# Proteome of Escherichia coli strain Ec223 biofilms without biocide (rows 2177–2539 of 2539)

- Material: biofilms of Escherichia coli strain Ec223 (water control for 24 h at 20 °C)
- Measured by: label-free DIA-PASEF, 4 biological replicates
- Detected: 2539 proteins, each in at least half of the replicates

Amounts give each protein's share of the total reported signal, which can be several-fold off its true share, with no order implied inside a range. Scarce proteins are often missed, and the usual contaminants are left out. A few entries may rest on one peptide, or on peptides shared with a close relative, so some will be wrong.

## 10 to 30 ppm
arfB (Peptidyl-tRNA hydrolase ArfB); basR (Transcriptional regulatory protein BasR); betB (Betaine aldehyde dehydrogenase); bioB (Biotin synthase); btuD (Vitamin B12 import ATP-binding protein BtuD); ccmF (Cytochrome c-type biogenesis protein CcmF); chbF (6-phospho-beta-glucosidase); citT (Citrate/succinate antiporter); cobS (Adenosylcobinamide-GDP ribazoletransferase); creB (Transcriptional regulatory protein CreB).
cyaA (Adenylate cyclase); dcuS (Sensor histidine kinase DcuS); dmlR (HTH-type transcriptional regulator DmlR); dmsD (Tat proofreading chaperone DmsD); elyC (Envelope biogenesis factor ElyC); exuT (Hexuronate transporter); flgB (Flagellar basal body rod protein FlgB); flhE (Flagellar protein FlhE); fliP (Flagellar biosynthetic protein FliP); ftsL (Cell division protein FtsL).
ftsW (Probable peptidoglycan glycosyltransferase FtsW); fucU (L-fucose mutarotase); garD (Galactarate dehydratase (L-threo-forming)); garR (2-hydroxy-3-oxopropionate reductase); gatR (Putative galactitol utilization operon repressor); gcvH (Glycine cleavage system H protein); glpE (Thiosulfate sulfurtransferase GlpE); glrK (Sensor histidine kinase GlrK); gntT (High-affinity gluconate transporter); gsiA (Glutathione import ATP-binding protein GsiA).
hcxA (Hydroxycarboxylate dehydrogenase A); hemW (Heme chaperone HemW); hrpB (ATP-dependent RNA helicase HrpB); hyaC (Probable Ni/Fe-hydrogenase 1 B-type cytochrome subunit); hycF (Formate hydrogenlyase subunit 6); hycG (Formate hydrogenlyase subunit 7); hypF (Carbamoyltransferase HypF); inaA (Protein InaA); kdpD (Sensor protein KdpD); lacZ (Beta-galactosidase).
leuA (2-isopropylmalate synthase); lipB (Octanoyltransferase); lptC (Lipopolysaccharide export system protein LptC); lpxK (Tetraacyldisaccharide 4'-kinase); lrhA (Probable HTH-type transcriptional regulator LrhA); lsrK (Autoinducer-2 kinase); malT (HTH-type transcriptional regulator MalT); mazF (Endoribonuclease toxin MazF); melR (Melibiose operon regulatory protein); menE (2-succinylbenzoate--CoA ligase).
menF (Isochorismate synthase MenF); mtgA (Biosynthetic peptidoglycan transglycosylase); nadA (Quinolinate synthase); nanK (N-acetylmannosamine kinase); nei (Endonuclease 8); nfo (Endonuclease 4); nhaB (Na(+)/H(+) antiporter NhaB); nrdD (Anaerobic ribonucleoside-triphosphate reductase); nrdG (Anaerobic ribonucleoside-triphosphate reductase-activating protein); nrfA (Cytochrome c-552).
nudL (Uncharacterized Nudix hydrolase NudL); otnC (3-oxo-tetronate 4-phosphate decarboxylase); paaJ (3-oxoadipyl-CoA/3-oxo-5,6-dehydrosuberyl-CoA thiolase); pabA (Aminodeoxychorismate synthase component 2); pdeA (Probable cyclic di-GMP phosphodiesterase PdeA); pdeI (Probable cyclic di-GMP phosphodiesterase PdeI); pgrR (HTH-type transcriptional regulator PgrR); prpR (Propionate catabolism operon regulatory protein); radD (Putative DNA repair helicase RadD); rcdA (HTH-type transcriptional regulator RcdA).
recF (DNA replication and repair protein RecF); recJ (Single-stranded-DNA-specific exonuclease RecJ); rfaH (Transcription antitermination protein RfaH); rppH (RNA pyrophosphohydrolase); rstB (Sensor protein RstB); rsxE (Ion-translocating oxidoreductase complex subunit E); rtcB (RNA-splicing ligase RtcB); tcyN (L-cystine transport system ATP-binding protein TcyN); tdcD (Propionate kinase); thrB (Homoserine kinase).
topB (DNA topoisomerase 3); uidA (Beta-glucuronidase); ulaD (3-keto-L-gulonate-6-phosphate decarboxylase UlaD); wecD (dTDP-fucosamine acetyltransferase); ybaQ (Uncharacterized HTH-type transcriptional regulator YbaQ); ybeH (Putative protein YbeH); ybhR (Probable multidrug ABC transporter permease YbhR); ybjX (Uncharacterized protein YbjX); ycaK (Uncharacterized NAD(P)H oxidoreductase YcaK); ycfJ (Uncharacterized protein YcfJ).
ycfS (Probable L,D-transpeptidase YcfS); yciB (Inner membrane-spanning protein YciB); yciW (Uncharacterized protein YciW); ydiK (Putative transport protein YdiK); ydjJ (Uncharacterized zinc-type alcohol dehydrogenase-like protein YdjJ); yecJ (Uncharacterized protein YecJ); yeeA (Inner membrane protein YeeA); yehD (Uncharacterized fimbrial-like protein YehD); yfeC (Uncharacterized protein YfeC); ygcP (Uncharacterized protein YgcP).
ygjP (UTP pyrophosphatase); yhdX (Putative amino-acid ABC transporter permease protein YhdX); yhfK (Uncharacterized protein YhfK); yiaJ (DNA-binding transcriptional repressor YiaJ); yigZ (IMPACT family member YigZ); yihQ (Sulfoquinovosidase); ykgM (Large ribosomal subunit protein bL31B); yqeA (Carbamate kinase-like protein YqeA); yqeB (Uncharacterized protein YqeB); yqhC (HTH-type transcriptional regulator YqhC).
yqiB (Uncharacterized protein YqiB); ytfE (Iron-sulfur cluster repair protein YtfE).

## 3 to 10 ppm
acpH (Acyl carrier protein phosphodiesterase); acpS (Holo-[acyl-carrier-protein] synthase); ada (Bifunctional transcriptional activator/DNA repair enzyme Ada); ade (Adenine deaminase); agaS (Putative D-galactosamine-6-phosphate deaminase AgaS); agaV (N-acetylgalactosamine-specific phosphotransferase enzyme IIB component 2); allA (Ureidoglycolate lyase); allC (Allantoate amidohydrolase); amiC (N-acetylmuramoyl-L-alanine amidase AmiC).
amiD (N-acetylmuramoyl-L-alanine amidase AmiD); ampE (Protein AmpE); ampG (Anhydromuropeptide permease); ascG (HTH-type transcriptional regulator AscG); betT (High-affinity choline transport protein); bfd (Bacterioferritin-associated ferredoxin); bolA (DNA-binding transcriptional regulator BolA); bssR (Biofilm regulator BssR); caiF (Transcriptional activatory protein CaiF).
ccp (Cytochrome c peroxidase Ccp); chbC (PTS system N,N'-diacetylchitobiose-specific EIIC component); citX (Apo-citrate lyase phosphoribosyl-dephospho-CoA transferase); clpP (ATP-dependent Clp protease proteolytic subunit); coaE (Dephospho-CoA kinase); crfC (Clamp-binding protein CrfC); csrA (Carbon storage regulator); cybB (Superoxide oxidase CybB); cynR (HTH-type transcriptional regulator CynR).
cysZ (Sulfate transporter CysZ); dgoA (2-dehydro-3-deoxy-6-phosphogalactonate aldolase); diaA (DnaA initiator-associating protein DiaA); dinG (ATP-dependent DNA helicase DinG); dinI (DNA damage-inducible protein I); dsbD (Thiol:disulfide interchange protein DsbD); dsbE (Thiol:disulfide interchange protein DsbE); dusB (tRNA-dihydrouridine synthase B); eutM (Bacterial microcompartment shell protein EutM).
fcl (GDP-L-fucose synthase); fdhD (Sulfur carrier protein FdhD); fdnG (Formate dehydrogenase, nitrate-inducible, major subunit); feaB (Phenylacetaldehyde dehydrogenase); fhuD (Iron(3+)-hydroxamate-binding protein FhuD); flgG (Flagellar basal-body rod protein FlgG); flhA (Flagellar biosynthesis protein FlhA); fliA (RNA polymerase sigma factor FliA); fliF (Flagellar M-ring protein).
fliK (Flagellar hook-length control protein); fliL (Flagellar protein FliL); fliS (Flagellar secretion chaperone FliS); fluC (Fluoride-specific ion channel FluC); folB (Dihydroneopterin aldolase); fryB (PTS system fructose-like EIIB component 1); ftnB (Bacterial non-heme ferritin-like protein); ftsB (Cell division protein FtsB); fucI (L-fucose isomerase).
gabP (Gamma-aminobutyric acid permease); garL (5-keto-4-deoxy-D-glucarate aldolase); gatA (PTS system galactitol-specific EIIA component); gcl (Glyoxylate carboligase); glcC (Glc operon transcriptional activator); grxA (Glutaredoxin 1); gsiC (Glutathione transport system permease protein GsiC); guaD (Guanine deaminase); gudD (Glucarate dehydratase).
hcaT (Probable 3-phenylpropionic acid transporter); hprS (Sensor histidine kinase HprS); hycD (Formate hydrogenlyase subunit 4); hypA (Hydrogenase maturation factor HypA); ibpB (Small heat shock protein IbpB); kgtP (Alpha-ketoglutarate permease); lapA (Lipopolysaccharide assembly protein A); lhr (Lhr helicase/uracil glycosylase); livG (High-affinity branched-chain amino acid transport ATP-binding protein LivG).
lysC (Lysine-sensitive aspartokinase 3); malG (Maltose/maltodextrin transport system permease protein MalG); malX (PTS system maltose-specific EIICB component); malZ (Maltodextrin glucosidase); mazE (Antitoxin MazE); mdtB (Multidrug resistance protein MdtB); mdtG (Multidrug resistance protein MdtG); mhpC (2-hydroxy-6-oxononadienedioate/2-hydroxy-6-oxononatrienedioate hydrolase); mhpR (DNA-binding transcriptional activator MhpR).
mltD (Membrane-bound lytic murein transglycosylase D); mnaT (L-amino acid N-acyltransferase MnaT); mntR (Transcriptional regulator MntR); mntS (Small protein MntS); mraY (Phospho-N-acetylmuramoyl-pentapeptide-transferase); narJ (Nitrate reductase molybdenum cofactor assembly chaperone NarJ); nfrB (Bacteriophage adsorption protein B); nudG (CTP pyrophosphohydrolase); panF (Sodium/pantothenate symporter).
pdeR (Cyclic di-GMP phosphodiesterase PdeR); pflD (Probable dehydratase PflD); pgpB (Phosphatidylglycerophosphatase B); phnP (Phosphoribosyl 1,2-cyclic phosphate phosphodiesterase); polB (DNA polymerase II); proY (Proline-specific permease ProY); pstC (Phosphate transport system permease protein PstC); psuG (Pseudouridine-5'-phosphate glycosidase); rbbA (Ribosome-associated ATPase).
rcnR (Transcriptional repressor RcnR); recG (ATP-dependent DNA helicase RecG); rihC (Non-specific ribonucleoside hydrolase RihC); rimK (Ribosomal protein bS6--L-glutamate ligase); rlmC (23S rRNA (uracil(747)-C(5))-methyltransferase RlmC); rmuC (DNA recombination protein RmuC); rsmJ (Ribosomal RNA small subunit methyltransferase J); rsxA (Ion-translocating oxidoreductase complex subunit A); rsxB (Ion-translocating oxidoreductase complex subunit B).
ruvC (Crossover junction endodeoxyribonuclease RuvC); sbcC (Nuclease SbcCD subunit C); sdiA (Regulatory protein SdiA); sfsA (Sugar fermentation stimulation protein A); sgrR (HTH-type transcriptional regulator SgrR); smg (Protein Smg); ssuB (Aliphatic sulfonates import ATP-binding protein SsuB); stpA (DNA-binding protein StpA); tadA (tRNA-specific adenosine deaminase).
tapT (tRNA-uridine aminocarboxypropyltransferase); tauB (Taurine import ATP-binding protein TauB); tcdA (tRNA threonylcarbamoyladenosine dehydratase); tcyL (L-cystine transport system permease protein TcyL); tdcB (L-threonine dehydratase catabolic TdcB); tdcC (Threonine/serine transporter TdcC); thpR (RNA 2',3'-cyclic phosphodiesterase); tmcA (tRNA(Met) cytidine acetyltransferase TmcA); torZ (Trimethylamine-N-oxide reductase 2).
trkH (Trk system potassium uptake protein TrkH); ttdR (HTH-type transcriptional activator TtdR); tynA (Primary amine oxidase); ubiA (4-hydroxybenzoate octaprenyltransferase); ubiV (Ubiquinone biosynthesis protein UbiV); ulaG (Probable L-ascorbate-6-phosphate lactonase UlaG); ulaR (HTH-type transcriptional regulator UlaR); uspB (Universal stress protein B); vsr (DNA mismatch endonuclease Vsr).
xdhD (Probable hypoxanthine oxidase XdhD); yabI (Inner membrane protein YabI); yadE (Uncharacterized protein YadE); yadS (UPF0126 inner membrane protein YadS); yaeP (UPF0253 protein YaeP); yahJ (Uncharacterized protein YahJ); ybdL (Methionine aminotransferase); ybeM (Putative protein YbeM); ybhA (Pyridoxal phosphate phosphatase YbhA).
ybiW (Probable dehydratase YbiW); ycaM (Inner membrane transporter YcaM); ycdU (Uncharacterized protein YcdU); ychO (Uncharacterized protein YchO); yciC (UPF0259 membrane protein YciC); ydbH (Probable phospholipid transport protein YdbH); ydcA (Uncharacterized protein YdcA); ydcV (Inner membrane ABC transporter permease protein YdcV); ydiH (Uncharacterized protein YdiH).
ydjI (Uncharacterized protein YdjI); yebG (Uncharacterized protein YebG); yebQ (Uncharacterized transporter YebQ); yecR (Uncharacterized protein YecR); yedE (Probable transporter YedE); yegU (Uncharacterized protein YegU); yehR (Uncharacterized lipoprotein YehR); yejB (Inner membrane ABC transporter permease protein YejB); yfcE (Phosphodiesterase YfcE).
yfdG (Prophage bactoprenol-linked glucose translocase homolog); yfhH (Uncharacterized HTH-type transcriptional regulator YfhH); ygcE (Uncharacterized sugar kinase YgcE); ygfM (Uncharacterized protein YgfM); yghB (Inner membrane protein YghB); yheT (Putative esterase YheT); yhgE (Uncharacterized protein YhgE); yhjC (Uncharacterized HTH-type transcriptional regulator YhjC); yibT (Uncharacterized protein YibT).
yicI (Alpha-xylosidase); yidE (Putative transport protein YidE); yieK (Uncharacterized protein YieK); yihD (Protein YihD); yihG (1-acylglycerol-3-phosphate O-acyltransferase YihG); yihR (Uncharacterized protein YihR); yjcZ (Uncharacterized protein YjcZ); yjjG (Pyrimidine 5'-nucleotidase YjjG); ykgG (Uncharacterized protein YkgG).
ymgD (Uncharacterized protein YmgD); ynbE (Outer membrane lipoprotein YnbE); yneE (Voltage-dependent anion channel-forming protein YneE); yneG (Uncharacterized protein YneG); yoaF (Uncharacterized protein YoaF); yobD (UPF0266 membrane protein YobD); ypdA (Sensor histidine kinase YpdA); ypdC (Uncharacterized HTH-type transcriptional regulator YpdC); ypeB (Uncharacterized protein YpeB).
ypfG (Uncharacterized protein YpfG); ypfN (UPF0370 protein YpfN); yqeG (Inner membrane transport protein YqeG); yrbL (Uncharacterized protein YrbL); zapC (Cell division protein ZapC).

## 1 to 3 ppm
btsS (Sensor histidine kinase BtsS); cof (HMP-PP phosphatase); dgoR (Galactonate operon transcriptional repressor); dhaR (PTS-dependent dihydroxyacetone kinase operon regulatory protein); dlgD (2,3-diketo-L-gulonate reductase); fldB (Flavodoxin 2); flgC (Flagellar basal-body rod protein FlgC); flgF (Flagellar basal-body rod protein FlgF); holD (DNA polymerase III subunit psi); hybB (Probable Ni/Fe-hydrogenase 2 b-type cytochrome subunit); hycC (Formate hydrogenlyase subunit 3); ilvB (Acetolactate synthase isozyme 1 large subunit); ilvG (Acetolactate synthase isozyme 2 large subunit); marR (Multiple antibiotic resistance protein MarR); mdfA (Multidrug transporter MdfA); napG (Ferredoxin-type protein NapG); nikE (Nickel import ATP-binding protein NikE); potC (Spermidine/putrescine transport system permease protein PotC); pspD (Phage shock protein D); recO (DNA repair protein RecO); rhtA (Threonine/homoserine exporter RhtA).
rnm (5'-3' exoribonuclease Rnm); scpA (Methylmalonyl-CoA mutase); setB (Sugar efflux transporter B); speF (Inducible ornithine decarboxylase); ssuE (FMN reductase (NADPH)); viaA (Regulatory protein ViaA); xdhA (Putative xanthine dehydrogenase molybdenum-binding subunit XdhA); xynR (HTH-type transcriptional regulator XynR); yaaJ (Uncharacterized transporter YaaJ); yafT (Uncharacterized lipoprotein YafT); ybaE (Uncharacterized protein YbaE); ybbY (Putative purine permease YbbY); ybcL (UPF0098 protein YbcL); ybhN (Inner membrane protein YbhN); ydeN (Uncharacterized sulfatase YdeN); ydjG (NADH-specific methylglyoxal reductase); yeaX (Carnitine monooxygenase reductase subunit); yecE (UPF0759 protein YecE); yfjW (Uncharacterized protein YfjW); yhdY (Inner membrane amino-acid ABC transporter permease protein YhdY); yidD (Putative membrane protein insertion efficiency factor).
yieE (Uncharacterized protein YieE); yigA (Uncharacterized protein YigA); yihU (3-sulfolactaldehyde reductase); ynfN (Uncharacterized protein YnfN); yodB (Cytochrome b561 homolog 1); ytjB (Probable inner membrane protein Smp).

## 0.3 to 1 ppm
ddpF (Probable D,D-dipeptide transport ATP-binding protein DdpF); galP (Galactose-proton symporter); metAS (Homoserine O-succinyltransferase); ugpA (sn-glycerol-3-phosphate transport system permease protein UgpA); yfiC (tRNA1(Val) (adenine(37)-N6)-methyltransferase); ynfM (Inner membrane transport protein YnfM); yphF (ABC transporter periplasmic-binding protein YphF).

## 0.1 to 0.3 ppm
epmC (Elongation factor P lysine hydroxylase); fhuB (Iron(3+)-hydroxamate import system permease protein FhuB).